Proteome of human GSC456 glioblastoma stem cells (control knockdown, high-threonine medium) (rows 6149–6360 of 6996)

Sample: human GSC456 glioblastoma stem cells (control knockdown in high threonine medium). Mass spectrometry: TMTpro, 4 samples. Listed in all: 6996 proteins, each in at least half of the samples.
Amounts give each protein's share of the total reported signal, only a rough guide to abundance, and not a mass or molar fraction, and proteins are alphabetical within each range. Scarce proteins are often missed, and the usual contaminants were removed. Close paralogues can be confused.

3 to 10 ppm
* ABHD4 – (Lyso)-N-acylphosphatidylethanolamine lipase [Q8TB40]
* ACAD8 – Isobutyryl-CoA dehydrogenase, mitochondrial [Q9UKU7]
* ADCY6 – Adenylate cyclase type 6 [O43306]
* ADGRG1 – Adhesion G-protein coupled receptor G1 [Q9Y653]
* AFTPH – Aftiphilin [Q6ULP2]
* AGAP1 – Arf-GAP with GTPase, ANK repeat and PH domain-containing protein 1 [A0A087X1U1]
* ALAS1 – 5-aminolevulinate synthase, non-specific, mitochondrial [P13196]
* ALMS1 – Centrosome-associated protein ALMS1 [Q8TCU4]
* ANAPC16 – Anaphase-promoting complex subunit 16 [Q96DE5]
* ANK1 – Ankyrin-1 [P16157]
* APTX – Aprataxin [Q7Z2E3]
* ARHGAP29 – Rho GTPase-activating protein 29 [F8VWZ8]
* ASAP3 – Arf-GAP with SH3 domain, ANK repeat and PH domain-containing protein 3 [Q8TDY4]
* ATF7 – Cyclic AMP-dependent transcription factor ATF-7 [P17544]
* ATG101 – Autophagy-related protein 101 [F8VQD9]
* ATP11B – Phospholipid-transporting ATPase IF [Q9Y2G3]
* ATP5MK – ATP synthase F(0) complex subunit k, mitochondrial [Q96IX5]
* ATP7A – Copper-transporting ATPase 1 [Q04656]
* ATP8A1 – Phospholipid-transporting ATPase IA [Q9Y2Q0]
* ATXN1 – Ataxin-1 [P54253]
* ATXN1L – Ataxin-1-like [P0C7T5]
* B8ZZF3 – Mediator of RNA polymerase II transcription subunit 26
* BBLN – Bublin coiled-coil protein [Q9BUW7]
* BCL2L1 – Bcl-2-like protein 1 [Q5QP56]
* BRMS1L – Breast cancer metastasis-suppressor 1-like protein [Q5PSV4]
* C11orf54 – Ester hydrolase C11orf54 [Q9H0W9]
* C1orf226 – Uncharacterized protein C1orf226 [A1L170]
* C1QTNF6 – Complement C1q tumor necrosis factor-related protein 6 [Q9BXI9]
* CABIN1 – Calcineurin-binding protein cabin-1 [Q9Y6J0]
* CADPS2 – Calcium-dependent secretion activator 2 [Q86UW7]
* CASKIN1 – Caskin-1 [Q8WXD9]
* CCNC – Cyclin-C [E5RFK5]
* CCNE2 – G1/S-specific cyclin-E2 [O96020]
* CDK6 – Cyclin-dependent kinase 6 [Q00534]
* CECR2 – Cat eye syndrome critical region protein 2 [A0A087WT21]
* CEP76 – Centrosomal protein of 76 kDa [Q8TAP6]
* CEPT1 – Choline/ethanolaminephosphotransferase 1 [Q9Y6K0]
* CERS1 – Ceramide synthase 1 [P27544]
* CFAP74 – Cilia- and flagella-associated protein 74 [Q9C0B2]
* CGREF1 – Cell growth regulator with EF hand domain protein 1 [Q99674]
* CHAF1A – Chromatin assembly factor 1 subunit A [Q13111]
* CHST12 – Carbohydrate sulfotransferase 12 [Q9NRB3]
* CHST3 – Carbohydrate sulfotransferase 3 [Q7LGC8]
* CIC – Protein capicua homolog [I3L2J0]
* CKS2 – Cyclin-dependent kinases regulatory subunit 2 [P33552]
* CMIP – C-Maf-inducing protein [Q8IY22]
* COIL – Coilin [P38432]
* COL18A1 – Collagen alpha-1(XVIII) chain [P39060]
* COL6A2 – Collagen alpha-2(VI) chain [P12110]
* COX11 – Cytochrome c oxidase assembly protein COX11, mitochondrial [Q9Y6N1]
* CPEB2 – Cytoplasmic polyadenylation element-binding protein 2 [Q7Z5Q1]
* CRTC2 – CREB-regulated transcription coactivator 2 [Q53ET0]
* CSAD – Cysteine sulfinic acid decarboxylase [J3KPG9]
* CTBS – Di-N-acetylchitobiase [Q01459]
* CTNNA2 – Catenin alpha-2 [A0A0A0MTJ6]
* CTSO – Cathepsin O [P43234]
* DENND5A – DENN domain-containing protein 5A [Q6IQ26]
* DIPK2A – Divergent protein kinase domain 2A [Q8NDZ4]
* DMWD – Dystrophia myotonica WD repeat-containing protein [Q09019]
* DNAH5 – Dynein axonemal heavy chain 5 [Q8TE73]
* DNASE2 – Deoxyribonuclease-2-alpha [O00115]
* DRAP1 – Dr1-associated corepressor [E9PQX9]
* DSCC1 – Sister chromatid cohesion protein DCC1 [Q9BVC3]
* DYNC2I1 – Cytoplasmic dynein 2 intermediate chain 1 [Q8WVS4]
* E7EVH7 – Kinesin light chain
* ECT2 – Protein ECT2 [Q9H8V3]
* EFR3B – Protein EFR3 homolog B [Q9Y2G0]
* EMILIN1 – EMILIN-1 [Q9Y6C2]
* EMSY – BRCA2-interacting transcriptional repressor EMSY [Q7Z589]
* EYA3 – Eyes absent homolog [B1APR7]
* EYA4 – Eyes absent homolog [E9PLN6]
* FAAP100 – Fanconi anemia core complex-associated protein 100 [Q0VG06]
* FAM200C – Protein FAM200C [Q8IZ13]
* FAM234B – Protein FAM234B [A2RU67]
* FBXL16 – F-box/LRR-repeat protein 16 [Q8N461]
* FGF2 – Fibroblast growth factor [A0A0A0MQV6]
* FXYD6 – FXYD domain-containing ion transport regulator 6 [Q9H0Q3]
* GAB2 – GRB2-associated-binding protein 2 [Q9UQC2]
* GLCCI1 – Glucocorticoid-induced transcript 1 protein [Q86VQ1]
* GLRX2 – Glutaredoxin-2, mitochondrial [Q9NS18]
* GPAM – Glycerol-3-phosphate acyltransferase 1, mitochondrial [Q9HCL2]
* GTF2H2 – General transcription factor IIH subunit 2 [Q13888]
* HS2ST1 – Heparan sulfate 2-O-sulfotransferase 1 [Q7LGA3]
* IFI16 – Gamma-interferon-inducible protein 16 [Q16666]
* IQCE – IQ domain-containing protein E [C9J5R6]
* IQGAP3 – Ras GTPase-activating-like protein IQGAP3 [F2Z2E2]
* IQSEC1 – IQ motif and SEC7 domain-containing protein 1 [Q6DN90]
* IRF9 – Interferon regulatory factor 9 [H0YMB6]
* ITGB8 – Integrin beta-8 [P26012]
* ITPKA – Kinase [C9JC74]
* ITPKB – Inositol-trisphosphate 3-kinase B [P27987]
* KDM4B – Lysine-specific demethylase 4B [O94953]
* LGALSL – Galectin-related protein [Q3ZCW2]
* LRP6 – Low-density lipoprotein receptor-related protein 6 [H0YGW5]
* LYRM1 – LYR motif-containing protein 1 [H3BNK2]
* LZTS2 – Leucine zipper putative tumor suppressor 2 [Q9BRK4]
* MACO1 – Macoilin [Q8N5G2]
* MAFG – Transcription factor MafG [O15525]
* MBOAT2 – Membrane-bound glycerophospholipid O-acyltransferase 2 [Q6ZWT7]
* MBTD1 – MBT domain-containing protein 1 [Q05BQ5]
* MED27 – Mediator of RNA polymerase II transcription subunit 27 [Q6P2C8]
* MEN1 – Menin [O00255]
* MICAL2 – [F-actin]-monooxygenase MICAL2 [O94851]
* MINDY2 – Ubiquitin carboxyl-terminal hydrolase MINDY-2 [Q8NBR6]
* MITD1 – MIT domain-containing protein 1 [H7C3Q6]
* MMS22L – Protein MMS22-like [Q6ZRQ5]
* MOCS2 – Molybdopterin synthase catalytic subunit [O96007]
* MRPL52 – Large ribosomal subunit protein mL52 [Q86TS9]
* MTERF3 – Transcription termination factor 3, mitochondrial [Q96E29]
* MTRR – Methionine synthase reductase [Q9UBK8]
* MYO18B – Unconventional myosin-XVIIIb [Q8IUG5]
* NCAPD3 – Condensin-2 complex subunit D3 [P42695]
* NCK2 – Cytoplasmic protein NCK2 [O43639]
* NDUFB1 – NADH dehydrogenase [ubiquinone] 1 beta subcomplex subunit 1 [O75438]
* NGRN – Neugrin [Q9NPE2]
* NOP10 – H/ACA ribonucleoprotein complex subunit 3 [Q9NPE3]
* NR2C2 – Nuclear receptor subfamily 2 group C member 2 [P49116]
* NSUN3 – tRNA (cytosine(34)-C(5))-methyltransferase, mitochondrial [Q9H649]
* NUDT4 – Diphosphoinositol polyphosphate phosphohydrolase 2 [Q9NZJ9]
* NUDT8 – Mitochondrial coenzyme A diphosphatase NUDT8 [Q8WV74]
* ORAI1 – Calcium release-activated calcium channel protein 1 [A0A0B4J2E8]
* PARD6B – Partitioning defective 6 homolog beta [Q9BYG5]
* PASK – PAS domain-containing serine/threonine-protein kinase [Q96RG2]
* PCBP4 – Poly(rC)-binding protein 4 [P57723]
* PGS1 – CDP-diacylglycerol--glycerol-3-phosphate 3-phosphatidyltransferase, mitochondrial [Q32NB8]
* PHC1 – Polyhomeotic-like protein 1 [P78364]
* PHKA2 – Phosphorylase b kinase regulatory subunit alpha, liver isoform [P46019]
* PHLDA2 – Pleckstrin homology-like domain family A member 2 [Q53GA4]
* PIAS2 – E3 SUMO-protein ligase PIAS2 [O75928]
* PIK3CA – Phosphatidylinositol 4,5-bisphosphate 3-kinase catalytic subunit alpha isoform [P42336]
* PIP4P2 – Type 2 phosphatidylinositol 4,5-bisphosphate 4-phosphatase [Q8N4L2]
* PLEKHM1 – Pleckstrin homology domain-containing family M member 1 [Q9Y4G2]
* PLPP3 – Phospholipid phosphatase 3 [O14495]
* PLPP6 – Polyisoprenoid diphosphate/phosphate phosphohydrolase PLPP6 [Q8IY26]
* PLSCR3 – Phospholipid scramblase 3 [Q9NRY6]
* POMT1 – Protein O-mannosyl-transferase 1 [Q9Y6A1]
* POP4 – Ribonuclease P protein subunit p29 [O95707]
* PPIC – Peptidyl-prolyl cis-trans isomerase C [P45877]
* PTP4A2 – Protein tyrosine phosphatase type IVA 2 [Q12974]
* RAB39A – Ras-related protein Rab-39A [Q14964]
* RAC3 – Ras-related C3 botulinum toxin substrate 3 [P60763]
* RAD17 – Cell cycle checkpoint protein RAD17 [A0A0G2JPT5]
* RASA3 – Ras GTPase-activating protein 3 [Q14644]
* RBM12B – RNA-binding protein 12B [B9ZVT1]
* RBPMS2 – RNA-binding protein with multiple splicing 2 [Q6ZRY4]
* RC3H2 – Roquin-2 [Q9HBD1]
* RHOQ – Rho-related GTP-binding protein RhoQ [P17081]
* RND3 – Rho-related GTP-binding protein RhoE [P61587]
* RNF13 – E3 ubiquitin-protein ligase RNF13 [O43567]
* RNF185 [A9X3U0]
* RNF2 – E3 ubiquitin-protein ligase RING2 [Q99496]
* RNPS1 – RNA-binding protein with serine-rich domain 1 [H3BMM9]
* RRP8 – Ribosomal RNA-processing protein 8 [O43159]
* SAMD9 – Sterile alpha motif domain-containing protein 9 [C9JKF1]
* SCAI – Protein SCAI [Q8N9R8]
* SDC4 – Syndecan-4 [P31431]
* SFR1 – Swi5-dependent recombination DNA repair protein 1 homolog [Q86XK3]
* SFXN5 – Sideroflexin-5 [Q8TD22]
* SH3RF1 – E3 ubiquitin-protein ligase SH3RF1 [Q7Z6J0]
* SLAIN1 – SLAIN motif-containing protein 1 [A0A0A0MSS3]
* SLC22A17 – Solute carrier family 22 member 17 [Q8WUG5]
* SLC25A10 – Mitochondrial dicarboxylate carrier [Q9UBX3]
* SLC25A29 – Mitochondrial basic amino acids transporter [Q8N8R3]
* SLC31A1 – High affinity copper uptake protein 1 [O15431]
* SLC35F1 – Solute carrier family 35 member F1 [Q5T1Q4]
* SLC5A3 – Sodium/myo-inositol cotransporter [P53794]
* SLCO4A1 – Solute carrier organic anion transporter family member [E1P5H9]
* SMPD2 – Sphingomyelin phosphodiesterase 2 [O60906]
* SNAPC1 – snRNA-activating protein complex subunit 1 [Q16533]
* SNAPIN – SNARE-associated protein Snapin [O95295]
* SPEN – Msx2-interacting protein [Q96T58]
* SRCAP – Helicase SRCAP [A0A0A0MS59]
* SRGAP3 – SLIT-ROBO Rho GTPase-activating protein 3 [O43295]
* SRPX – Sushi repeat-containing protein SRPX [P78539]
* STK11 – Serine/threonine-protein kinase STK11 [K7EP59]
* STK16 – Serine/threonine-protein kinase 16 [O75716]
* TAB2 – TGF-beta-activated kinase 1 and MAP3K7-binding protein 2 [Q9NYJ8]
* TADA3 – Transcriptional adapter 3 [O75528]
* TAF1C – TATA box-binding protein-associated factor RNA polymerase I subunit C [Q15572]
* TAF9B – Transcription initiation factor TFIID subunit 9B [Q9HBM6]
* TANK – TRAF family member-associated NF-kappa-B activator [Q92844]
* TBC1D7 – TBC1 domain family member 7 [Q9P0N9]
* TCTN2 – Tectonic-2 [Q96GX1]
* TEAD3 – Transcriptional enhancer factor TEF-5 [A0A1X7SBS4]
* TEFM – Transcription elongation factor, mitochondrial [Q96QE5]
* TGIF1 – Homeobox protein TGIF1 [Q15583]
* TMC7 – Transmembrane channel-like protein [H3BNW8]
* TMCO6 – Transmembrane and coiled-coil domain-containing protein 6 [Q96DC7]
* TMEM177 – Transmembrane protein 177 [Q53S58]
* TMOD1 – Tropomodulin-1 [P28289]
* TMPPE – Transmembrane protein with metallophosphoesterase domain [Q6ZT21]
* TMTC4 – Protein O-mannosyl-transferase TMTC4 [Q5T4D3]
* TOR2A – Torsin-2A [Q5JU69]
* TSKU – Tsukushi [Q8WUA8]
* TUBE1 – Tubulin epsilon chain [Q9UJT0]
* UBXN2B – UBX domain-containing protein 2B [Q14CS0]
* UBXN8 – UBX domain-containing protein 8 [O00124]
* UCK1 – Uridine-cytidine kinase 1 [Q9HA47]
* URB1 – Nucleolar pre-ribosomal-associated protein 1 [O60287]
* USP38 – Ubiquitin carboxyl-terminal hydrolase 38 [Q8NB14]
* WASH6P – WAS protein family homolog 6 [Q9NQA3]
* WDR73 – Integrator complex assembly factor WDR73 [Q6P4I2]
* XPC – DNA repair protein complementing XP-C cells [Q01831]
* ZC3H3 – Zinc finger CCCH domain-containing protein 3 [Q8IXZ2]
* ZMYM1 – Zinc finger MYM-type protein 1 [Q5SVZ6]
* ZNF236 – Zinc finger protein 236 [Q9UL36]
* ZNF316 – Zinc finger protein 316 [A6NFI3]
* ZNF511 – Zinc finger protein 511 [Q8NB15]
* ZNF593 – Zinc finger protein 593 [O00488]
* ZNF771 – Zinc finger protein 771 [Q7L3S4]
* ZNF787 – Zinc finger protein 787 [Q6DD87]
* ZNRF1 – E3 ubiquitin-protein ligase ZNRF1 [H3BRB6]